Title: WD repeat-containing protein 26 homolog (WDR26), Arabidopsis thaliana [Q9FNN2]

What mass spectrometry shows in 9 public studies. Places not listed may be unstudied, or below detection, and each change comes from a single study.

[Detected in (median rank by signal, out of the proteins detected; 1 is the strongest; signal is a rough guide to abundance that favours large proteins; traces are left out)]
- seedling  no. 3000 of 5500 (2 studies, 2900 to 3000)
- root  no. 4500 of 7800 (2 studies, 3900 to 5200)
- seed  no. 4900 of 7800 (1 study)
- whole plant  no. 5200 of 8400 (2 studies, 3700 to 6800)

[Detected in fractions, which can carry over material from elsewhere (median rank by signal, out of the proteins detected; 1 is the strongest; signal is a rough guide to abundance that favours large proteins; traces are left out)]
- seed, polysomes  no. 1900 of 6400 (1 study)

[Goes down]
- leaves of 28-day-old Arabidopsis thaliana plants | pNHP1 line vs wild type | 1.5x (n=3)
- leaves of 28-day-old Arabidopsis thaliana plants | pNHP2 line vs wild type | 1.8x (n=3)